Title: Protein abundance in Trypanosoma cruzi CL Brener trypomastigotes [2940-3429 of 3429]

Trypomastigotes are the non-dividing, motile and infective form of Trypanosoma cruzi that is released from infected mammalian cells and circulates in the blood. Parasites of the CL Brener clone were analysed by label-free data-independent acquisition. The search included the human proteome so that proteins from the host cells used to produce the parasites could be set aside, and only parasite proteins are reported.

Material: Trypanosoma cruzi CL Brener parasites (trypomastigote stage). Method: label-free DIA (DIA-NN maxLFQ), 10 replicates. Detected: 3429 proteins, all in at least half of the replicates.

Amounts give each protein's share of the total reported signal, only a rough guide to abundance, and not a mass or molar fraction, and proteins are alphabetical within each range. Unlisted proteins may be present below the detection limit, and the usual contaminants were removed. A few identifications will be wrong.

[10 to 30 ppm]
Gene	Protein name
JBP2	Bifunctional helicase and thymine dioxygenase JBP2
LSM4	U6 snRNA-associated Sm-like protein LSm4
PA45-B	Proline racemase B
Srv2	G-actin binding protein, putative
Tc00.1047053416891.9	Protein kinase, putative
Tc00.1047053419703.10	Uncharacterized protein
Tc00.1047053433273.10	Dynein heavy chain, putative
Tc00.1047053460127.20	CAAX prenyl protease
Tc00.1047053473111.10	Lathosterol oxidase, putative
Tc00.1047053474937.9	Acetyl-CoA carboxylase, putative
Tc00.1047053494675.10	Fatty acyl CoA synthetase 2, putative
Tc00.1047053503407.10	Uncharacterized protein
Tc00.1047053503431.20	Uncharacterized protein
Tc00.1047053503525.20	Cyclin 12, L-type
Tc00.1047053503527.20	Uncharacterized protein
Tc00.1047053503579.100	Cytosolic Fe-S cluster assembly factor NUBP2 homolog
Tc00.1047053503653.50	Histone deacetylase, putative
Tc00.1047053503723.80	Conserved oligomeric Golgi complex subunit 7
Tc00.1047053503733.70	Phosphoacetylglucosamine mutase
Tc00.1047053503793.10	2-oxoglutarate dehydrogenase subunit, putative
Tc00.1047053503813.10	Uncharacterized protein
Tc00.1047053503847.90	ABC1 protein, putative
Tc00.1047053503855.40	Calpain-like cysteine peptidase, putative
Tc00.1047053503879.60	TAP42-like family
Tc00.1047053503891.54	Nucleolar protein 10
Tc00.1047053503903.50	Multicopper oxidase
Tc00.1047053503957.20	Retrotransposon hot spot (RHS) protein, putative
Tc00.1047053504009.10	F-box domain-containing protein
Tc00.1047053504017.40	Aminomethyltransferase
Tc00.1047053504029.60	Uncharacterized protein
Tc00.1047053504035.130	EF hand
Tc00.1047053504035.80	Transport protein particle (TRAPP) component
Tc00.1047053504055.40	Acyltransferase, putative
Tc00.1047053504069.120	Amino acid transporter, putative
Tc00.1047053504071.30	AMP-dependent synthetase/ligase domain-containing protein
Tc00.1047053504089.54	non-specific serine/threonine protein kinase
Tc00.1047053504131.140	URB1 C-terminal domain-containing protein
Tc00.1047053504149.40	TatD related deoxyribonuclease, putative
Tc00.1047053504153.10	MEX67-like NTF2-like domain-containing protein
Tc00.1047053504163.110	N-acetyltransferase subunit Nat1, putative
Tc00.1047053504213.80	Threonine synthase, putative
Tc00.1047053504231.10	Transmembrane protein
Tc00.1047053504255.30	Uncharacterized protein
Tc00.1047053504741.160	Ribosomal protein L11, putative
Tc00.1047053504797.10	Acidocalcisomal exopolyphosphatase, putative
Tc00.1047053504797.20	COX assembly mitochondrial protein
Tc00.1047053504933.30	Uncharacterized protein
Tc00.1047053505789.10	Uncharacterized protein
Tc00.1047053506009.90	Uncharacterized protein
Tc00.1047053506127.150	BRO1 domain-containing protein
Tc00.1047053506155.99	MRH domain-containing protein
Tc00.1047053506195.230	FAD/NAD(P)-binding domain-containing protein
Tc00.1047053506201.100	Uncharacterized protein
Tc00.1047053506205.40	Protein kinase, putative
Tc00.1047053506227.210	DUF4200 domain-containing protein
Tc00.1047053506227.220	Uncharacterized protein
Tc00.1047053506247.150	Thioesterase domain-containing protein
Tc00.1047053506247.250	EF-hand domain-containing protein
Tc00.1047053506263.40	ESCRT-II complex subunit VPS22
Tc00.1047053506265.100	RNA helicase
Tc00.1047053506287.20	Uncharacterized protein
Tc00.1047053506295.50	Trypanosoma Tc-38 (p38) protein domain-containing protein
Tc00.1047053506297.120	PUB domain-containing protein
Tc00.1047053506321.330	Uncharacterized protein
Tc00.1047053506375.60	tryptophan--tRNA ligase
Tc00.1047053506457.130	DUF4042 domain-containing protein
Tc00.1047053506479.50	rRNA biogenesis protein, putative
Tc00.1047053506485.10	Methyltransferase domain-containing protein
Tc00.1047053506495.3	Uncharacterized protein
Tc00.1047053506515.20	N(6)-L-threonylcarbamoyladenine synthase
Tc00.1047053506525.104	AP complex subunit sigma
Tc00.1047053506529.460	Cdc23 domain-containing protein
Tc00.1047053506529.480	Integral membrane bound transporter domain-containing protein
Tc00.1047053506567.70	3-oxoacyl-[acyl-carrier-protein] reductase
Tc00.1047053506581.50	Uncharacterized protein
Tc00.1047053506591.130	Uncharacterized protein
Tc00.1047053506621.70	Uncharacterized protein
Tc00.1047053506685.30	dTMP kinase
Tc00.1047053506691.70	Uncharacterized protein
Tc00.1047053506725.30	Uncharacterized protein
Tc00.1047053506729.90	60S ribosomal export protein NMD3
Tc00.1047053506733.140	C3H1-type domain-containing protein
Tc00.1047053506733.90	Uncharacterized protein
Tc00.1047053506743.150	Proteasome 26S non-ATPase subunit 9, putative
Tc00.1047053506755.190	BTB domain-containing protein
Tc00.1047053506773.70	Transcription modulator/accessory protein, putative
Tc00.1047053506777.90	Phosphatidylinositol-4-phosphate 5-kinase
Tc00.1047053506789.290	Uncharacterized protein
Tc00.1047053506825.200	Uncharacterized protein
Tc00.1047053506855.260	thymidine kinase
Tc00.1047053506855.360	Uncharacterized protein
Tc00.1047053506863.50	Ribosomal RNA processing protein 45, putative
Tc00.1047053506869.70	Mitochondrial structure specific endonuclease I (SSE-1), putative
Tc00.1047053506885.200	C3H1-type domain-containing protein
Tc00.1047053506925.500	Amino acid tansporter
Tc00.1047053506945.220	non-specific serine/threonine protein kinase
Tc00.1047053506949.20	Uncharacterized protein
Tc00.1047053506953.49	glucose-6-phosphate dehydrogenase (NADP(+))
Tc00.1047053506963.80	Nucleoporin
Tc00.1047053506985.20	Uncharacterized protein
Tc00.1047053506989.160	Peroxin-7
Tc00.1047053507011.130	Plant heme peroxidase family profile domain-containing protein
Tc00.1047053507011.210	Cap-specific mRNA (nucleoside-2'-O-)-methyltransferase
Tc00.1047053507021.70	HD domain-containing protein
Tc00.1047053507029.10	Uncharacterized protein
Tc00.1047053507159.14	Uncharacterized protein
Tc00.1047053507187.9	Dispersed gene family protein 1 (DGF-1), putative
Tc00.1047053507275.10	cyclin-dependent kinase
Tc00.1047053507491.130	Methyltransferase type 11 domain-containing protein
Tc00.1047053507511.30	RNA guanylyltransferase, putative
Tc00.1047053507521.130	PH domain-containing protein
Tc00.1047053507539.10	Transmembrane protein
Tc00.1047053507539.40	PSP1 C-terminal domain-containing protein
Tc00.1047053507603.20	Translation initiation factor eIF-2B alpha subunit, putative
Tc00.1047053507641.40	Uncharacterized protein
Tc00.1047053507681.130	Abnormal spindle-like microcephaly-associated protein ASH domain-containing protein
Tc00.1047053507711.160	Uncharacterized protein
Tc00.1047053507765.50	MIT domain-containing protein
Tc00.1047053507787.20	Nucleolar complex protein 2
Tc00.1047053507787.30	Uncharacterized protein
Tc00.1047053507805.20	Uncharacterized protein
Tc00.1047053507831.110	Pumilio/PUF RNA binding protein 2, putative
Tc00.1047053507883.80	Adenylate kinase, putative
Tc00.1047053507885.10	RNA-binding protein, putative
Tc00.1047053507941.80	Uncharacterized protein
Tc00.1047053507949.60	Cytidyltransferase-like domain-containing protein
Tc00.1047053507951.260	Signal peptide peptidase, putative
Tc00.1047053507997.70	FAM91 N-terminal domain-containing protein
Tc00.1047053508051.20	Uncharacterized protein
Tc00.1047053508173.230	WD repeat-containing protein 54 beta-propeller domain-containing protein
Tc00.1047053508175.110	Damage-control phosphatase ARMT1-like metal-binding domain-containing protein
Tc00.1047053508179.50	DDRGK domain-containing protein 1
Tc00.1047053508197.20	ADP-ribosylation factor, putative
Tc00.1047053508231.9	Hexose transporter, putative
Tc00.1047053508257.250	HECT domain-containing protein
Tc00.1047053508273.50	Uncharacterized protein
Tc00.1047053508277.190	RING-type domain-containing protein
Tc00.1047053508307.180	CDC16
Tc00.1047053508307.90	RNA-editing substrate-binding complex 8 protein HEAT repeats domain-containing protein
Tc00.1047053508323.190	Serine/threonine protein phosphatase, putative
Tc00.1047053508355.130	Uncharacterized protein
Tc00.1047053508377.9	Fucose kinase, putative
Tc00.1047053508409.60	Protein phosphatase inhibitor 2
Tc00.1047053508439.30	Regulator of chromosome condensation 1-like protein
Tc00.1047053508457.10	Kinesin-like protein
Tc00.1047053508461.130	Elongation factor 1-alpha (EF-1-alpha), putative
Tc00.1047053508461.360	Uncharacterized protein
Tc00.1047053508479.216	Uncharacterized protein
Tc00.1047053508501.260	Band 7 domain-containing protein
Tc00.1047053508533.40	Ecotin-like protein 2
Tc00.1047053508543.170	Uncharacterized protein
Tc00.1047053508547.170	Leucine-rich repeat-containing protein 51
Tc00.1047053508557.29	CRAL-TRIO domain-containing protein
Tc00.1047053508637.110	Cytosolic Fe-S cluster assembly factor NUBP1 homolog
Tc00.1047053508647.220	Mitochondrial RNA binding protein 1
Tc00.1047053508707.160	SNAP protein
Tc00.1047053508715.10	Oxidoreductase, putative
Tc00.1047053508787.10	Uncharacterized protein
Tc00.1047053508797.29	BOP1 N-terminal domain-containing protein
Tc00.1047053508817.70	DNA repair protein RAD50
Tc00.1047053508839.20	Dynein regulatory complex protein 10
Tc00.1047053508851.160	CCHC-type domain-containing protein
Tc00.1047053508857.80	mRNA 5'-phosphatase
Tc00.1047053508865.20	Mitochondrial DNA polymerase I protein C, putative
Tc00.1047053508899.30	Cleavage stimulation factor 50 kDa subunit
Tc00.1047053508909.330	Protein kinase, putative
Tc00.1047053508917.40	Cilia- and flagella-associated protein 206
Tc00.1047053508955.10	Syntaxin, putative
Tc00.1047053508975.20	Bms1-type G domain-containing protein
Tc00.1047053509029.30	Phospholipid/glycerol acyltransferase domain-containing protein
Tc00.1047053509099.160	Dpy-30 motif containing protein
Tc00.1047053509153.110	TLDc domain-containing protein
Tc00.1047053509161.135	CHCH domain-containing protein
Tc00.1047053509161.40	Centrin, putative
Tc00.1047053509173.9	Abnormal spindle-like microcephaly-associated protein ASH domain-containing protein
Tc00.1047053509179.210	Rab-GAP TBC domain-containing protein
Tc00.1047053509205.30	Eukaryotic translation initiation factor 3 subunit E
Tc00.1047053509211.10	Uncharacterized protein
Tc00.1047053509213.50	PRA1 family protein
Tc00.1047053509337.10	PH-like domain-containing protein
Tc00.1047053509429.4	Retrotransposon hot spot (RHS) protein, putative
Tc00.1047053509455.100	Exonuclease domain-containing protein
Tc00.1047053509463.41	Retrotransposon hot spot (RHS) protein, putative
Tc00.1047053509589.40	Uncharacterized protein
Tc00.1047053509591.20	Serine/threonine-protein phosphatase
Tc00.1047053509591.60	Phospholipid-transporting ATPase
Tc00.1047053509645.10	Uncharacterized protein
Tc00.1047053509671.40	ATP synthase mitochondrial F1 complex assembly factor 1
Tc00.1047053509683.70	Outer arm dynein-like, putative
Tc00.1047053509693.70	Hypoxanthine phosphoribosyltransferase
Tc00.1047053509713.10	Nodulin-like domain-containing protein
Tc00.1047053509733.140	Uncharacterized protein
Tc00.1047053509747.10	Uncharacterized protein
Tc00.1047053509747.30	Enoyl-CoA hydratase/isomerase domain-containing protein
Tc00.1047053509777.100	Ubiquitin-activating enzyme, putative
Tc00.1047053509789.50	Rab-like GTPase activating protein, putative
Tc00.1047053509791.50	Hook complex protein, conserved
Tc00.1047053509799.10	AP complex subunit beta
Tc00.1047053509799.60	Uncharacterized protein
Tc00.1047053509803.40	5-oxoprolinase, putative
Tc00.1047053509875.200	Copper homeostasis protein cutC homolog
Tc00.1047053509879.30	Leucine-rich repeat protein (LRRP)
Tc00.1047053509879.40	fumarate hydratase
Tc00.1047053509941.100	2,4-dienoyl-coa reductase FADH1, putative
Tc00.1047053509991.20	Treble clef zinc finger domain-containing protein
Tc00.1047053510005.41	Retrotransposon hot spot (RHS) protein, putative
Tc00.1047053510027.10	GDP-mannose 4,6-dehydratase
Tc00.1047053510065.40	Uncharacterized protein
Tc00.1047053510087.110	MYND-type domain-containing protein
Tc00.1047053510101.240	60S ribosomal protein L24, putative
Tc00.1047053510123.10	Uncharacterized protein
Tc00.1047053510123.60	60S ribosome subunit biogenesis protein NIP7 homolog
Tc00.1047053510143.50	Uncharacterized protein
Tc00.1047053510155.120	NEDD8-activating enzyme E1 catalytic subunit
Tc00.1047053510165.40	Uncharacterized protein
Tc00.1047053510167.29	Exosome complex exonuclease, putative
Tc00.1047053510221.20	Uncharacterized protein
Tc00.1047053510221.30	Large ribosomal subunit protein uL29m
Tc00.1047053510243.100	Chloride channel protein, putative
Tc00.1047053510283.120	Uncharacterized protein
Tc00.1047053510291.7	TPR-repeat-containing chaperone protein DnaJ, putative
Tc00.1047053510293.50	DnaJ chaperone protein, putative
Tc00.1047053510357.80	Uncharacterized protein
Tc00.1047053510407.30	GOLD domain-containing protein
Tc00.1047053510431.180	Present in the outer mitochondrial membrane proteome 13
Tc00.1047053510431.220	Histone-binding protein RBBP4-like N-terminal domain-containing protein
Tc00.1047053510431.230	Uncharacterized protein
Tc00.1047053510437.70	Uncharacterized protein
Tc00.1047053510491.20	Dynein light chain, putative
Tc00.1047053510513.50	HIT domain-containing protein
Tc00.1047053510531.10	UDP-galactose transporter
Tc00.1047053510531.20	Uncharacterized protein
Tc00.1047053510535.30	Uncharacterized protein
Tc00.1047053510599.30	Serine/threonine-protein phosphatase 4 regulatory subunit 3-like central domain-containing protein
Tc00.1047053510603.40	AB hydrolase-1 domain-containing protein
Tc00.1047053510609.110	RNA helicase
Tc00.1047053510609.50	Nuclear receptor binding factor, putative
Tc00.1047053510611.60	Nitroreductase, putative
Tc00.1047053510645.20	Nuclear transcription factor, putative
Tc00.1047053510659.10	Serine aminopeptidase S33 domain-containing protein
Tc00.1047053510661.70	J domain-containing protein
Tc00.1047053510689.40	Serine/threonine-protein kinase TOR
Tc00.1047053510691.80	START domain-containing protein
Tc00.1047053510693.163	Mucin-associated surface protein (MASP), putative
Tc00.1047053510723.29	1-acyl-sn-glycerol-3-phosphate acyltransferase, putative
Tc00.1047053510729.40	Histidine phosphatase superfamily (Branch 1)
Tc00.1047053510743.60	1-alkyl-2-acetylglycerophosphocholine esterase
Tc00.1047053510747.26	Uncharacterized protein
Tc00.1047053510753.20	ATP-grasp domain-containing protein
Tc00.1047053510761.70	ubiquitinyl hydrolase 1
Tc00.1047053510855.20	EF-hand domain-containing protein
Tc00.1047053510857.10	Choline/carnitine acyltransferase domain-containing protein
Tc00.1047053510879.50	Regulatory subunit of protein kinase a-like protein, putative
Tc00.1047053510903.40	Uncharacterized protein
Tc00.1047053510955.10	SET domain-containing protein
Tc00.1047053510963.80	Uncharacterized protein
Tc00.1047053510965.29	SET domain-containing protein
Tc00.1047053510975.40	Transcription elongation factor SPT6
Tc00.1047053511019.120	Uncharacterized protein
Tc00.1047053511067.10	Tubulin folding cofactor D, putative
Tc00.1047053511163.30	NGG1 interacting factor 3, putative
Tc00.1047053511211.240	Uncharacterized protein
Tc00.1047053511211.60	Serine/threonine-protein phosphatase
Tc00.1047053511217.110	REH2 DRSM domain-containing protein
Tc00.1047053511217.160	WW domain-containing protein
Tc00.1047053511229.39	Uncharacterized protein
Tc00.1047053511239.10	Uncharacterized protein
Tc00.1047053511239.30	VWFA domain-containing protein
Tc00.1047053511261.20	Chaperone DnaJ protein, putative
Tc00.1047053511277.130	Uncharacterized protein
Tc00.1047053511277.480	J domain-containing protein
Tc00.1047053511277.500	Dephospho-CoA kinase
Tc00.1047053511293.20	RNA helicase
Tc00.1047053511321.23	Cytidine deaminase-like protein
Tc00.1047053511363.4	Uncharacterized protein
Tc00.1047053511385.100	Uncharacterized protein
Tc00.1047053511389.50	Uncharacterized protein
Tc00.1047053511389.90	Large ribosomal subunit protein mL43
Tc00.1047053511393.70	Uncharacterized protein
Tc00.1047053511419.20	Uncharacterized protein
Tc00.1047053511423.160	RWD domain-containing protein
Tc00.1047053511429.30	Treble clef zinc finger domain-containing protein
Tc00.1047053511507.100	NFACT RNA-binding domain-containing protein
Tc00.1047053511511.159	Zinc-finger protein, putative
Tc00.1047053511511.50	C2H2-type domain-containing protein
Tc00.1047053511517.90	Uncharacterized protein
Tc00.1047053511519.9	Uncharacterized protein
Tc00.1047053511523.40	Uncharacterized protein
Tc00.1047053511523.90	Uncharacterized protein
Tc00.1047053511529.50	Uncharacterized protein
Tc00.1047053511531.20	Uncharacterized protein
Tc00.1047053511531.30	Uncharacterized protein
Tc00.1047053511641.10	Uncharacterized protein
Tc00.1047053511653.10	Delta-adaptin, putative
Tc00.1047053511725.120	Kinetoplast polyadenylation/uridylation factor 2
Tc00.1047053511725.210	Septum formation protein MAF
Tc00.1047053511727.14	Uncharacterized protein
Tc00.1047053511751.160	CRAL-TRIO domain-containing protein
Tc00.1047053511751.210	Flavoprotein domain-containing protein
Tc00.1047053511751.70	TOG domain-containing protein
Tc00.1047053511753.130	U3 small nuclear ribonucloprotein (SnRNP), putative
Tc00.1047053511753.20	Class I nuclease-like protein, putative
Tc00.1047053511755.40	Leucine-rich repeat protein (LRRP)
Tc00.1047053511815.60	Prefoldin, putative
Tc00.1047053511819.30	Uncharacterized protein
Tc00.1047053511823.14	Uncharacterized protein
Tc00.1047053511827.20	Abnormal spindle-like microcephaly-associated protein ASH domain-containing protein
Tc00.1047053511837.60	Uncharacterized protein
Tc00.1047053511857.40	tRNA (guanine(26)-N(2))-dimethyltransferase
Tc00.1047053511865.50	Dehydrogenase-like protein
Tc00.1047053511867.160	Uncharacterized protein
Tc00.1047053511871.100	Flagellum attachment zone protein 13
Tc00.1047053511871.4	Dynein heavy chain, putative
Tc00.1047053511901.30	GP-PDE domain-containing protein

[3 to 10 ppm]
Symbol	Protein name
ALP3	ALP3
Tc00.1047053430605.20	Mitochondrial import inner membrane translocase subunit TIM50
Tc00.1047053463451.10	non-specific serine/threonine protein kinase
Tc00.1047053503479.49	U6 snRNA-associated Sm-like protein LSm7p
Tc00.1047053503579.50	Importin N-terminal domain-containing protein
Tc00.1047053503613.40	4a-hydroxytetrahydrobiopterin dehydratase
Tc00.1047053503671.30	Leucine-rich repeat protein, putative
Tc00.1047053503703.70	Uncharacterized protein
Tc00.1047053503715.40	Protein kinase, putative
Tc00.1047053503723.20	C2H2-type domain-containing protein
Tc00.1047053503879.110	EF-hand domain-containing protein
Tc00.1047053503887.60	Glycerolphosphate mutase, putative
Tc00.1047053503897.20	Uncharacterized protein
Tc00.1047053503899.60	Uncharacterized protein
Tc00.1047053503919.40	Transmembrane protein
Tc00.1047053503925.50	Uncharacterized protein
Tc00.1047053503945.40	6-phosphogluconolactonase
Tc00.1047053503983.20	Dihydroxyacetone kinase 1-like, putative
Tc00.1047053504021.80	Tim10-like domain-containing protein
Tc00.1047053504045.120	Uncharacterized protein
Tc00.1047053504085.20	Ribosomal RNA-processing protein 43
Tc00.1047053504109.130	Uncharacterized protein
Tc00.1047053504147.150	ATP-dependent RNA helicase
Tc00.1047053504153.129	Uncharacterized protein
Tc00.1047053504229.4	Retrotransposon hot spot (RHS) protein, putative
Tc00.1047053504827.110	Conserved oligomeric Golgi complex subunit 2
Tc00.1047053506009.80	General transcription factor IIH subunit 4
Tc00.1047053506041.20	D-alanyl-glycyl endopeptidase-like protein
Tc00.1047053506147.120	Uncharacterized protein
Tc00.1047053506167.20	SCD domain-containing protein
Tc00.1047053506193.10	J domain-containing protein
Tc00.1047053506227.240	B-block binding subunit of TFIIIC domain-containing protein
Tc00.1047053506249.60	Ribosome biogenesis protein NSA2 homolog
Tc00.1047053506279.140	Trans-sialidase, putative
Tc00.1047053506401.100	DNA polymerase sigma, putative
Tc00.1047053506401.230	Uncharacterized protein
Tc00.1047053506435.280	Uncharacterized protein
Tc00.1047053506443.80	Synaptojanin (N-terminal domain), putative
Tc00.1047053506469.100	Uncharacterized protein
Tc00.1047053506559.260	RNA helicase
Tc00.1047053506559.364	Uncharacterized protein
Tc00.1047053506629.80	Vesicular transport protein (CDC48 homologue), putative
Tc00.1047053506677.39	Mitochondrial elongation factor G, putative
Tc00.1047053506739.160	Uncharacterized protein
Tc00.1047053506753.70	EF-hand domain-containing protein
Tc00.1047053506773.130	Pumilio-repeat, RNA-binding protein, putative
Tc00.1047053506773.160	Leucine-rich repeat protein (LRRP)
Tc00.1047053506797.10	B30.2/SPRY domain-containing protein
Tc00.1047053506839.60	Tyrosine specific protein phosphatase, putative
Tc00.1047053506855.60	Uncharacterized protein
Tc00.1047053506857.30	TFIIS N-terminal domain-containing protein
Tc00.1047053506857.60	Peptidyl-prolyl cis-trans isomerase
Tc00.1047053506885.40	Uncharacterized protein
Tc00.1047053506925.140	DNA repair protein, putative
Tc00.1047053507023.170	Intraflagellar transport complex B protein 46 C terminal
Tc00.1047053507023.90	AAA+ ATPase domain-containing protein
Tc00.1047053507057.10	Large ribosomal subunit protein uL15/eL18 domain-containing protein
Tc00.1047053507057.20	Adenylate kinase
Tc00.1047053507059.70	Dihydroorotase, putative
Tc00.1047053507063.30	Uncharacterized protein
Tc00.1047053507083.10	Uncharacterized protein
Tc00.1047053507129.30	Delta(14)-sterol reductase
Tc00.1047053507209.40	Protein kinase, putative
Tc00.1047053507213.30	Potassium voltage-gated channel, putative
Tc00.1047053507275.20	Uncharacterized protein
Tc00.1047053507389.30	Uncharacterized protein
Tc00.1047053507445.50	Myosin heavy chain, putative
Tc00.1047053507515.90	Regulator of chromosome condensation
Tc00.1047053507521.30	Multifunctional methyltransferase subunit TRM112
Tc00.1047053507583.40	NLE domain-containing protein
Tc00.1047053507603.100	Plus3 domain-containing protein
Tc00.1047053507619.10	Hemagluttinin family protein
Tc00.1047053507623.80	Uncharacterized protein
Tc00.1047053507625.130	Uncharacterized protein
Tc00.1047053507659.10	Band 7 domain-containing protein
Tc00.1047053507669.50	E3 ubiquitin-protein ligase listerin
Tc00.1047053507765.100	Uncharacterized protein
Tc00.1047053507777.20	Uncharacterized protein
Tc00.1047053507793.50	Uncharacterized protein
Tc00.1047053507849.60	Centrosomal protein of 162 kDa
Tc00.1047053507913.10	Uncharacterized protein
Tc00.1047053507939.30	Membrane protein YIP1
Tc00.1047053507949.154	TFIIH basal transcription factor subunit
Tc00.1047053507949.50	Uncharacterized protein
Tc00.1047053508027.40	Folate/pteridine transporter, putative
Tc00.1047053508071.90	Retrotransposon hot spot (RHS) protein, putative
Tc00.1047053508153.164	Template-activating factor I
Tc00.1047053508153.370	SAM-dependent MTase RsmB/NOP-type domain-containing protein
Tc00.1047053508181.130	Peter pan protein, putative
Tc00.1047053508199.30	Polymerase nucleotidyl transferase domain-containing protein
Tc00.1047053508205.20	RNA helicase
Tc00.1047053508207.100	60S ribosomal protein L7, putative
Tc00.1047053508207.150	NAD-dependent protein deacetylase
Tc00.1047053508209.159	t-SNARE coiled-coil homology domain-containing protein
Tc00.1047053508211.50	Uncharacterized protein
Tc00.1047053508265.110	DUF4201 domain-containing protein
Tc00.1047053508303.10	Alanine racemase 2, putative
Tc00.1047053508307.140	Transmembrane protein
Tc00.1047053508307.44	Uncharacterized protein
Tc00.1047053508323.30	Protein MAK16 homolog
Tc00.1047053508349.20	tRNA nucleotidyltransferase, putative
Tc00.1047053508355.160	CCAAT-binding factor domain-containing protein
Tc00.1047053508409.110	Uncharacterized protein
Tc00.1047053508409.150	Serine/threonine-protein kinase RIO1
Tc00.1047053508461.350	Sperm-tail PG-rich repeat
Tc00.1047053508613.60	MATH domain-containing protein
Tc00.1047053508641.260	DNA-directed RNA polymerase
Tc00.1047053508699.60	Splicing factor Cactin C-terminal domain-containing protein
Tc00.1047053508707.40	Uncharacterized protein
Tc00.1047053508741.260	PSI domain-containing protein
Tc00.1047053508851.100	Peptidyl-prolyl cis-trans isomerase
Tc00.1047053508879.150	Dynein arm light chain
Tc00.1047053508881.40	Uncharacterized protein
Tc00.1047053509033.60	Transmembrane protein
Tc00.1047053509055.20	Transmembrane protein
Tc00.1047053509143.10	Conserved oligomeric Golgi complex subunit 1
Tc00.1047053509237.151	Calpain-like cysteine peptidase, putative
Tc00.1047053509437.60	MGT2 magnesium transporter
Tc00.1047053509459.40	Protein arginine methyltransferase NDUFAF7
Tc00.1047053509587.10	DNA-directed DNA polymerase
Tc00.1047053509647.110	Uncharacterized protein
Tc00.1047053509707.10	Nodulin-like domain-containing protein
Tc00.1047053509769.134	Metallo-beta-lactamase domain-containing protein
Tc00.1047053509859.30	Uncharacterized protein
Tc00.1047053509989.10	non-specific serine/threonine protein kinase
Tc00.1047053510143.90	Uncharacterized protein
Tc00.1047053510187.290	RNA helicase
Tc00.1047053510241.10	PDZ domain-containing protein
Tc00.1047053510311.160	Uncharacterized protein
Tc00.1047053510329.140	CCHC-type domain-containing protein
Tc00.1047053510329.170	Importin N-terminal domain-containing protein
Tc00.1047053510345.40	Paraquat-inducible protein A
Tc00.1047053510421.170	Uncharacterized protein
Tc00.1047053510565.160	Uncharacterized protein
Tc00.1047053510581.20	adenylate cyclase
Tc00.1047053510593.49	Kinetoplast DNA-associated protein, putative
Tc00.1047053510615.10	Mitochondrial glycoprotein-like protein
Tc00.1047053510647.10	Uncharacterized protein
Tc00.1047053510655.110	Ribonuclease, putative
Tc00.1047053510719.20	Short-chain dehydrogenase, putative
Tc00.1047053510729.210	C3H1-type domain-containing protein
Tc00.1047053510735.20	Uncharacterized protein
Tc00.1047053510747.120	Uncharacterized protein
Tc00.1047053510797.39	Uncharacterized protein
Tc00.1047053510841.20	C2H2-type domain-containing protein
Tc00.1047053510877.50	Mu-adaptin 3, putative
Tc00.1047053510901.140	SAM-dependent MTase RsmB/NOP-type domain-containing protein
Tc00.1047053510943.80	ABC transporter, putative
Tc00.1047053510945.40	SET domain-containing protein
Tc00.1047053510947.20	RecQ-mediated genome instability protein 1
Tc00.1047053510971.69	Cilia- and flagella-associated protein 43
Tc00.1047053511003.170	D-aminoacyl-tRNA deacylase
Tc00.1047053511071.181	AAA+ ATPase domain-containing protein
Tc00.1047053511143.30	Uncharacterized protein
Tc00.1047053511211.100	Alpha-ketoglutarate-dependent dioxygenase AlkB-like domain-containing protein
Tc00.1047053511229.30	Transmembrane protein
Tc00.1047053511233.50	Clp1 P-loop domain-containing protein
Tc00.1047053511249.20	ADP/ATP translocase, putative
Tc00.1047053511277.180	Uncharacterized protein
Tc00.1047053511303.110	Uncharacterized protein
Tc00.1047053511367.180	Uncharacterized protein
Tc00.1047053511507.120	RNA-editing substrate-binding complex 7 protein domain-containing protein
Tc00.1047053511507.50	GPI mannosyltransferase 1
Tc00.1047053511509.5	B box-type domain-containing protein
Tc00.1047053511557.20	Cilia- and flagella-associated protein 299
Tc00.1047053511713.20	DUF4200 domain-containing protein
Tc00.1047053511801.40	Protein DPCD
Tc00.1047053511807.60	Uncharacterized protein
Tc00.1047053511813.20	Ubiquitin-conjugating enzyme E2, putative
Tc00.1047053511825.190	Uncharacterized protein
Tc00.1047053511825.210	Dephospho-CoA kinase, putative
Tc00.1047053511907.110	Fatty acid transporter protein-like, putative
Tc00.1047053511907.210	Kinase binding protein CGI-121
Tc00.1047053511907.320	tRNA/rRNA methyltransferase SpoU type domain-containing protein

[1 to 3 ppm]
Gene name	Description
Tc00.1047053508351.50	Rho-like GTP binding protein, putative
Tc00.1047053509553.20	ATP-dependent chaperone, putative